== Arabidopsis thaliana At3g03060, P-loop containing nucleoside triphosphate hydrolases superfamily protein [AT3G03060] ==

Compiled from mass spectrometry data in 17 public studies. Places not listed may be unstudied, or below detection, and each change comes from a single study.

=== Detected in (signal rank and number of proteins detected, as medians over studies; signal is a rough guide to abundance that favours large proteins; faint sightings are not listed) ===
cell suspension culture | #800 of 4800 (1 study)
mature pollen | #980 of 3700 (1 study)
leaf | #2100 of 4300 (1 study)
root | #3200 of 7600 (3 studies, 3100 to 4500)
cultured cells | #2200 of 3500 (3 studies, 1600 to 3000)
seedling | #2500 of 4000 (3 studies, 1600 to 3800)
whole plant | #3900 of 8500 (2 studies, 2800 to 5100)
seed | #4000 of 7800 (1 study)

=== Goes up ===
leaves of mature rosette of Arabidopsis thaliana; ciaf1-1 mutant vs wild type Col-0: 1.5× (n=2)
leaves of 28-day-old Arabidopsis thaliana plants; pNHP1 line vs wild type: 1.5× (n=3)
leaves of 28-day-old Arabidopsis thaliana plants; pNHP2 line vs wild type: 2.4× (n=3)

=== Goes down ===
Arabidopsis thaliana Col-0 plants; nitrogen starvation vs control with nitrogen: 1.5× (n=4)